**Rattus norvegicus Rap1gap – Rap1 GTPase-activating protein [F1LV89]**

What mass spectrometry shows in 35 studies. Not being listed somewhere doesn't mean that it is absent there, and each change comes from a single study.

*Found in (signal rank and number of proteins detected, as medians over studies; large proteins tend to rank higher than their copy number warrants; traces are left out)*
frontal cortex; rank 750 of 5800 (2 studies, 530 to 970)
nucleus accumbens; rank 1000 of 5900 (2 studies, 930 to 1100)
medial amygdala; rank 900 of 4500 (1 study)
neurointermediate lobe of pituitary; rank 1300 of 7400 (2 studies, 1100 to 1400)
medial prefrontal cortex; rank 1000 of 4500 (1 study)
cerebellar white matter; rank 1100 of 4900 (1 study)
hippocampus; rank 1100 of 4400 (9 studies, middle half 960 to 1300)
cerebellum molecular layer; rank 1300 of 5100 (1 study)
visual cortex; rank 810 of 1900 (1 study)
brain; rank 1100 of 3300 (5 studies, 770 to 1600)
INS-1E cells; rank 2000 of 10000 (1 study)
neocortex; rank 1200 of 3300 (1 study)
spinal cord; rank 1900 of 6700 (2 studies, 1800 to 2000)
trigeminal ganglion; rank 1600 of 4800 (1 study)
spinal dorsal horn; rank 980 of 1700 (1 study)
cerebral cortex; rank 1800 of 3900 (1 study)
oligodendrocyte precursor cells; rank 1700 of 3400 (1 study)
submandibular gland; rank 2100 of 4700 (1 study)
INS-1 cells; rank 2200 of 5000 (1 study)
cortical neurons; rank 2200 of 4700 (1 study)
kidney tubules; rank 3900 of 5900 (1 study)

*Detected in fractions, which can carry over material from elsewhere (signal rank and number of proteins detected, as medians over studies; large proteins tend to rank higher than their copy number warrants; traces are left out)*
frontal cortex, synaptosomes; rank 640 of 6700 (1 study)
striatum, membranes; rank 560 of 2400 (1 study)
INS-1E cells, cytoplasm; rank 1100 of 6800 (1 study)

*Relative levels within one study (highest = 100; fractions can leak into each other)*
fractions of INS-1E cells: cytoplasm 100, whole 37, membranes 10, nucleus 10

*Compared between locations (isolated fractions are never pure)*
brain vs liver, in Rattus norvegicus: quantified only in brain (n=3)
cytoplasm vs total lysate, in Rattus norvegicus INS-1E cells: 2x higher (n=3)
membrane fraction vs total lysate, in Rattus norvegicus INS-1E cells: 4.4x lower (n=3)
nucleus vs total lysate, in Rattus norvegicus INS-1E cells: 4x lower (n=3)

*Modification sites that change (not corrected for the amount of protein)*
S574 phosphorylation (F1LV89): cyclosporine A (3 weeks) vs saline vehicle, in kidney of Wistar rats: 1.8x higher (n=4)
S721 phosphorylation (F1LV89): cyclosporine A (3 days) vs saline vehicle, in kidney of Wistar rats: 2x higher (n=4)